Homo sapiens MLF1, Myeloid leukemia factor 1

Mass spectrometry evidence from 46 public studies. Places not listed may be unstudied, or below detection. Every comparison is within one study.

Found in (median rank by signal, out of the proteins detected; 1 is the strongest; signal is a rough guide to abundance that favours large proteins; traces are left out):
lung airway cells | rank 94 of 1500 (1 study)
nasal epithelium ALI culture | rank 400 of 4300 (1 study)
nasal epithelium ALI culture (Homo sapiens with Severe acute respiratory syndrome coronavirus 2) | rank 400 of 4300 (1 study)
sperm | rank 380 of 3300 (8 studies, middle half 170 to 550)
small airway | rank 360 of 2600 (1 study)
honeycomb cyst airway | rank 1000 of 3500 (1 study)
air-liquid interface bronchial epithelial cultures (Homo sapiens with Rhinovirus C) | rank 810 of 1900 (1 study)
olfactory mucosa | rank 1400 of 3300 (1 study)
CA1 region of hippocampus | rank 2200 of 5300 (1 study)
testis | rank 2700 of 5700 (1 study)
bronchial epithelial cells | rank 2500 of 3700 (1 study)
cerebral cortex | rank 3100 of 5500 (1 study)
hippocampus | rank 3400 of 5300 (1 study)
skeletal muscle | rank 3500 of 5100 (1 study)
MFM223 and MDA-MB-231 cells | rank 4200 of 6900 (1 study)
22Rv1 cells | rank 4400 of 7300 (1 study)
left ventricle | rank 4300 of 6700 (2 studies, 3600 to 4900)
cancer cell lines | rank 4400 of 7300 (1 study)
induced pluripotent stem cells | rank 5800 of 9600 (1 study)
COR-L24 cells | rank 5600 of 8500 (1 study)
embryoid bodies | rank 6100 of 9500 (1 study)
prefrontal cortex | rank 5900 of 8500 (1 study)
NCI-H660 cells | rank 6200 of 9500 (1 study)

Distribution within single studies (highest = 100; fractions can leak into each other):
HCC1569 cells 100, BT-549 cells 58, HCC70 cells 52, LCC2 cells 51, down to SK-BR-3 cells 36
HCC1143 cells 100, T47D cells 78, HCC38 cells 73, MDA-MB-157 cells 69, down to CAL-51 cells 36

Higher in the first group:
patient-derived GNS166 glioma stem cells cultured as adherent neural stem cell cultures | 5 µM FRB44 vs untreated | 2.1x (n=4)
patient-derived GNS166 glioma stem cells cultured as adherent neural stem cell cultures | 5 µM FRB56 vs untreated | 2.8x (n=4)
human HEK293T cells | chronic heat stress 39 °C for 4 days vs 37 °C, wild type | 1.8x (n=3)
human HEK293T cells | MG132 vs DMSO in complete medium | 2.8x (n=4)
human HEK293T cells | MG132 vs DMSO in cysteine-free medium | 2.3x (n=4)
human HEK293T cells | MLN4924 vs DMSO in cysteine-free medium | 1.9x (n=4)
human HT-1080 fibrosarcoma cells | elesclomol with CuCl2 vs vehicle (DMSO) | 3.9x (n=3)
human OPM2 multiple myeloma cells | 3 nM carfilzomib (16 h) vs DMSO | 2x (n=3)
human PANC-1 pancreatic carcinoma cells | vvDD-IL15 vaccinia virus infection vs mock | 1.5x (n=4)

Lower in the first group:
human Calu-3 lung adenocarcinoma cells | ancestral SARS-CoV-2 (3 days) vs UV-inactivated ancestral virus | 1.3x (n=3)
human Calu-3 lung adenocarcinoma cells | ancestral SARS-CoV-2 (3 days) vs not infected | 1.3x (n=3)
human Calu-3 lung adenocarcinoma cells | alpha variant SARS-CoV-2 (3 days) vs not infected | 1.4x (n=3)
embryoid bodies differentiated from human hi12 iPSCs vs human hi12 induced pluripotent stem cells | embryoid bodies vs iPSCs | 1.9x (n=3)
embryoid bodies differentiated from human HS980 embryonic stem cells vs human HS980 embryonic stem cells | embryoid body differentiation vs undifferentiated stem cells | 2.2x (n=3)
laser-microdissected epithelial cells from human fallopian tube lesions and high-grade serous carcinoma | STIL vs FOXJ1-negative epithelium | 3.5x (n=8)
human HEK293T cells | chronic heat stress 39 °C for 1 day vs 37 °C, Hsp90β knockout | 2.1x (n=3)

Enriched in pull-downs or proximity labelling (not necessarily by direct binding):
anti-HA immunoprecipitates from human HEK293 cells stably expressing GFP or HA-tagged mouse iRhom2 | wild-type iRhom2-3xHA pull-down vs GFP control | quantified only in wild-type iRhom2 (n=3)
anti-FLAG Virotrap particle pull-downs from human HEK293T cells | mature ISG15 bait vs eDHFR bait, both with interferon-α for 24 h | 5.7x (n=4)
anti-FLAG Virotrap particle pull-downs from human HEK293T cells | non-conjugatable ISG15 bait vs eDHFR bait, both with interferon-α for 24 h | 5.1x (n=4)
anti-FLAG Virotrap particle pull-downs from human HEK293T cells | ISG15 precursor bait vs eDHFR bait, both with interferon-α for 24 h | 5.1x (n=4)
streptavidin pull-downs of biotinylated proteins from human HEK293T cells expressing BioID-Myc constructs | BioID-Myc-EYA4 pull-down vs BioID-Myc alone | quantified only in BioID-EYA4 (n=4)

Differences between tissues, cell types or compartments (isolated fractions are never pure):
laser-microdissected epithelial cells from human fallopian tube lesions and high-grade serous carcinoma | FOXJ1-positive vs FOXJ1-negative epithelium | 4x higher (n=25)

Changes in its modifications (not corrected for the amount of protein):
S220 phosphorylation (P58340): human PANC-1 pancreatic carcinoma cells | vvDD-IL2 vaccinia virus infection vs mock | 1.5x lower (n=4)
S240 phosphorylation (P58340): human cardiac myocytes (HCM) in culture | 10% serum (10 min) vs untreated | 5x lower (n=4)
S240 phosphorylation (P58340): human HaCaT cells | 10% serum (10 min) vs untreated | 3x lower (n=4)
S240 phosphorylation (P58340): human PANC-1 pancreatic carcinoma cells | vvDD-IL2 vaccinia virus infection vs mock | 1.3x lower (n=4)
S34 phosphorylation (P58340): human A549 cells | HBSS starvation (1 h) vs fed DMEM | 3.4x higher (n=6)
S34 phosphorylation (P58340): human A549-ACE2 cells | SARS-CoV-2 infection (24 h) vs mock | 1.6x lower (n=3)
S34 phosphorylation (P58340): human BT-474 cells | 10% serum (10 min) vs untreated | 1.6x higher (n=4)
S34 phosphorylation (P58340): human cardiac myocytes (HCM) in culture | 10% serum (10 min) vs untreated | 1.8x higher (n=4)
S34 phosphorylation (P58340): human DLD-1 cells | 10% serum (10 min) vs untreated | 4.2x higher (n=4)
S34 phosphorylation (P58340): human HaCaT cells | 10% serum (10 min) vs untreated | 3.9x higher (n=4)
S34 phosphorylation (P58340): human HCT116 cells | Salmonella infection (30 min) vs uninfected | 1.9x higher (n=3)
S34 phosphorylation (P58340): human HCT116 cells | Salmonella infection (2 h) vs uninfected | 1.9x higher (n=3)
S34 phosphorylation (P58340): human ML-1 cells | 10% serum (10 min) vs untreated | 2.9x higher (n=4)
S34 phosphorylation (P58340): human RPE1 epithelial cells | DYRK1B-SFB overexpression (doxycycline, 36 h) vs DYRK1B control line | 1.8x lower (n=2)
S34 phosphorylation (P58340): human RPE-1 retinal pigment epithelial cells | DYRK1A(WT)-SFB overexpression vs parental | 1.7x lower (n=4)
S34 phosphorylation (P58340): human RPE-1 retinal pigment epithelial cells | kinase-dead DYRK1A(K188R)-SFB vs wild-type DYRK1A-SFB overexpression | 1.3x higher (n=4)
S34 phosphorylation (P58340): human U2OS osteosarcoma cells | ionizing irradiation vs untreated, RNA-Bee lysis | 1.6x higher (n=3)
S8 phosphorylation (P58340): human BT-474 cells | 10% serum (10 min) vs untreated | 3.1x lower (n=4)